CELE_F08F1.4 (C6 domain-containing protein) in Caenorhabditis elegans

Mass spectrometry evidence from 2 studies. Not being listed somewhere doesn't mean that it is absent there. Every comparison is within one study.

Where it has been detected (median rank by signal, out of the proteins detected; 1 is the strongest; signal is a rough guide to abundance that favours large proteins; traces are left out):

adult worm [#1300 of 1900 (1 study)]
whole animal [#4000 of 6000 (1 study)]

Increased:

single whole adult Caenorhabditis elegans worms; adult day 10 vs adult day 5: 2.1-fold (n=10)